**Homo sapiens Serine/Arginine-related protein 53 (RSRC1) (entries 1 to 151 of 303)**

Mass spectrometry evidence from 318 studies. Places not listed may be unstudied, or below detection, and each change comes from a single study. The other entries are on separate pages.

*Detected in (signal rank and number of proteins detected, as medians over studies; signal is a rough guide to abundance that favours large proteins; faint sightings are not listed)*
- A673 cells  #1100 of 6300 (1 study)
- mammary xenograft tumor (Homo sapiens with Mus musculus)  #2000 of 8100 (1 study)
- Kasumi-1 cells  #1300 of 3000 (1 study)
- BeWo b30 cells  #1500 of 4000 (1 study)
- T-ALL cells  #2100 of 7500 (1 study)
- K029A cells  #2000 of 6600 (1 study)
- KBM-7 cells  #2200 of 7500 (1 study)
- SEM cells  #2400 of 8100 (1 study)
- RC-K8 cells  #2400 of 7800 (1 study)
- VL-17A cells  #2100 of 6100 (1 study)
- SK-BR-3 cells  #2200 of 5700 (2 studies, 1300 to 3000)
- LM2 cells  #2600 of 7400 (1 study)
- 22Rv1 cells  #2600 of 7300 (1 study)
- neurons  #2300 of 5800 (1 study)
- double-positive cells  #2400 of 5800 (1 study)
- U937 cells  #2600 of 6400 (3 studies, 2200 to 3100)
- MEL202 R625G-DEG cells  #2900 of 7900 (1 study)
- lymphoma cell lines  #3200 of 9100 (1 study)
- iPSC-derived neuronal cells  #3000 of 7600 (1 study)
- MOLM-13 cells  #2800 of 6600 (2 studies, 1400 to 4200)
- LP-1 cells  #3200 of 8100 (1 study)
- neural progenitor cells  #3000 of 7300 (3 studies, 2400 to 4400)
- head and neck squamous cell carcinoma tumor  #3400 of 9200 (1 study)
- OV231 cells  #3000 of 7200 (1 study)
- Ramos cells  #2900 of 6600 (3 studies, 2400 to 4100)
- RPMI-8226 cells  #2800 of 6200 (2 studies, 1900 to 3800)
- OMM2.5 cells  #2100 of 3400 (1 study)
- TIG-3 cells  #3000 of 6700 (1 study)
- HL-60 cells  #2700 of 5400 (3 studies, 2500 to 3600)
- DAOY cells  #3200 of 7000 (1 study)
- MDA-MB-231-LM2 cells  #2800 of 5600 (1 study)
- DLD-1 cells  #3600 of 8900 (3 studies, 3600 to 4300)
- JJN-3 cells  #3600 of 8400 (1 study)
- Mast97 cells  #3600 of 8700 (1 study)
- naive pluripotent stem cells  #2500 of 4300 (1 study)
- OCI-AML2 cells  #2800 of 5200 (2 studies, 2200 to 3500)
- GP2d cells  #3200 of 6700 (1 study)
- embryonic stem cells  #3700 of 9000 (3 studies, 3400 to 5200)
- colon cancer cells  #3100 of 6100 (1 study)
- iPSC-derived neural cells  #3600 of 8300 (1 study)
- SNU-C5 cells (Homo sapiens with Escherichia coli)  #3800 of 9100 (1 study)
- neuroblastoma cells  #2500 of 3800 (1 study)
- BT-474 cells  #3500 of 7700 (2 studies, 3100 to 3900)
- embryoid bodies  #3400 of 7200 (1 study)
- KCNR cells  #3700 of 8700 (1 study)
- iPSC-derived cardiomyocytes  #3700 of 8600 (2 studies, 3100 to 4300)
- AML cells  #3000 of 5800 (2 studies, 2200 to 3900)
- THP-1 cells  #3100 of 6000 (4 studies, 1300 to 4100)
- RKO cells  #3400 of 7300 (3 studies, 2800 to 4300)
- SNU-C5 cells  #3600 of 8000 (1 study)
- OCI-Ly1 cells  #3600 of 7900 (1 study)
- 1321N1 cells  #4200 of 11000 (1 study)
- SH-SY5Y cells  #3800 of 8700 (7 studies, 3100 to 5200)
- A549 cells (Homo sapiens with Influenza A virus)  #3800 of 8800 (2 studies, 2600 to 5100)
- MAST109 cells  #3800 of 8700 (1 study)
- T2 cells  #2800 of 4700 (1 study)
- LS180 cells  #4300 of 11000 (1 study)
- HaCaT cells (Homo sapiens with Human alphaherpesvirus 1)  #3100 of 5800 (1 study)
- HLE-B3 cells  #2800 of 4600 (1 study)
- colorectal cancer organoids  #3300 of 6200 (1 study)
- SUM159PT cells  #3300 of 6400 (2 studies, 2800 to 3800)
- HCT116 cells  #3600 of 7400 (11 studies, middle half 3500 to 4500)
- OPM-2 cells  #3800 of 8100 (1 study)
- KYSE-270 cells  #3800 of 8300 (1 study)
- COR-L24 cells  #3900 of 8500 (1 study)
- MDA-MB-468 cells  #3800 of 8200 (2 studies, 3300 to 4400)
- LS174T cells  #3300 of 6000 (1 study)
- BT-20 cells  #3800 of 8100 (1 study)
- KM12L4a cells  #3200 of 5600 (1 study)
- U1 cells (Homo sapiens with Human immunodeficiency virus 1)  #3400 of 6400 (1 study)
- Jurkat cells  #3700 of 7500 (9 studies, middle half 3300 to 4000)
- NALM-6 cells  #3900 of 8100 (1 study)
- cultured breast cell line  #3600 of 6900 (1 study)
- K562 cells  #3700 of 7100 (13 studies, middle half 3000 to 4200)
- OVCAR-8 cells  #3600 of 6600 (1 study)
- OVCAR-3 cells  #4100 of 8700 (2 studies, 2900 to 5300)
- MDA-MB-231 cells  #3600 of 6600 (11 studies, middle half 3300 to 4400)
- Merkel cell carcinoma xenograft tumor (Homo sapiens with Mus musculus)  #4500 of 11000 (1 study)
- bone marrow plasma cells  #3400 of 5900 (1 study)
- mammary epithelial and breast cancer cell lines  #2900 of 4300 (1 study)
- mesenchymal stem cells  #3500 of 6300 (1 study)
- LNCaP AI cells  #3700 of 6700 (1 study)
- OV81.2 cells  #3800 of 7200 (1 study)
- MIA PaCa-2 cells  #3600 of 6500 (4 studies, 3000 to 4300)
- iPSC-derived neurons  #3900 of 7500 (2 studies, 3400 to 4500)
- SW480 cells  #4000 of 7900 (3 studies, 3200 to 4200)
- ovarian clear cell carcinoma cells  #3500 of 6100 (1 study)
- HEK293 cells  #3800 of 7100 (23 studies, middle half 3400 to 4300)
- N/TERT-1 keratinocytes  #3800 of 6900 (1 study)
- HMy2.C1R cells  #4000 of 7700 (1 study)
- U2OS cells  #4100 of 8000 (5 studies, 3200 to 6000)
- glioblastoma cells  #3900 of 7200 (1 study)
- T47D cells  #3600 of 6200 (2 studies, 2700 to 4500)
- peripheral blood mononuclear cells  #3600 of 6300 (3 studies, 3400 to 4600)
- NCI-H929 cells  #4200 of 8500 (1 study)
- JeKo-1 cells  #3400 of 5500 (1 study)
- trophoblast stem cells  #3000 of 4400 (1 study)
- SK-N-BE(2) cells  #3800 of 6800 (2 studies, 3600 to 4000)
- SW620 cells  #4100 of 7900 (1 study)
- Hs 578T cells  #3500 of 5600 (2 studies, 3300 to 3600)
- PL-21 cells  #3500 of 5700 (1 study)
- iPSC-derived astrocytes (Homo sapiens with JC polyomavirus)  #4100 of 7600 (1 study)
- Flp-In 293 cells  #4100 of 7700 (1 study)
- HT-1080 cells  #4300 of 8200 (1 study)
- MM.1S cells  #3900 of 7000 (3 studies, 2600 to 5000)
- SU.86.86 cells  #4200 of 7900 (1 study)
- LNCaP cells  #4400 of 8800 (1 study)
- HUVEC  #4200 of 7900 (2 studies, 2000 to 6500)
- AsPC-1 cells  #3900 of 6700 (1 study)
- Ishikawa cells  #3900 of 6800 (1 study)
- fibroblasts  #4200 of 7600 (1 study)
- SK-MEL-28 cells  #5000 of 11000 (1 study)
- gastric cancer cell lines  #4200 of 7500 (1 study)
- mobilized peripheral blood CD34+ cells  #4400 of 8300 (1 study)
- 1BR3-hTERT cells  #4100 of 7400 (1 study)
- KG-1a cells  #3700 of 6000 (1 study)
- HEL92.1.7 cells  #3700 of 5800 (1 study)
- leukemic stem/progenitor cells  #4300 of 7800 (1 study)
- breast tumor  #4000 of 6700 (1 study)
- HEK293T cells  #4100 of 7100 (17 studies, middle half 3100 to 4800)
- cerebral organoids  #3800 of 6100 (1 study)
- AMO-1 cells  #3500 of 5300 (1 study)
- MCF-7 cells  #4200 of 7300 (12 studies, middle half 3800 to 4600)
- HT-29 cells  #4400 of 8300 (2 studies, 3600 to 5300)
- cancer cell lines  #4100 of 6900 (2 studies, 3200 to 5000)
- HepG2 cells  #4400 of 8000 (8 studies, middle half 4200 to 4900)
- PEO1 cells  #3900 of 6300 (1 study)
- HAP1 cells  #4100 of 7100 (8 studies, middle half 3200 to 4500)
- pancreas  #3600 of 5400 (2 studies, 3200 to 4000)
- renal proximal tubular epithelial cells  #4300 of 7500 (1 study)
- PANC-1 cells  #4400 of 7800 (3 studies, 3200 to 4700)
- ARPE-19 cells  #4500 of 8300 (1 study)
- memory T cells  #3700 of 5500 (1 study)
- T-REx-293 cells  #4700 of 8900 (1 study)
- MOLT-4 cells  #3700 of 5600 (2 studies, 3300 to 4100)
- iPSC-derived astrocytes  #3600 of 5200 (1 study)
- A549 cells  #4400 of 7700 (8 studies, middle half 4100 to 5000)
- NCI-H660 cells  #4900 of 9500 (1 study)
- neural stem cells  #4600 of 8400 (2 studies, 4500 to 4700)
- PLB-985 cells  #3900 of 5900 (1 study)
- SIG-M5 cells  #3900 of 5800 (1 study)
- naive T cells  #3700 of 5400 (1 study)
- HEK293 Flp-In cells  #4600 of 8400 (1 study)
- A375 cells  #4500 of 8000 (4 studies, 2300 to 4900)
- HaCaT cells  #4600 of 8400 (3 studies, 3200 to 4900)
- EOL-1 cells  #3900 of 5900 (1 study)
- KM12 cells  #3800 of 5500 (2 studies, 2900 to 4600)
- MCF10A cells  #4300 of 7200 (3 studies, 3100 to 4600)
- renal proximal tubular epithelial cells (Homo sapiens with BK polyomavirus)  #4400 of 7500 (1 study)
- urothelial cells  #4400 of 7500 (1 study)
- CD34+ hematopoietic stem/progenitor cells  #4300 of 7000 (1 study)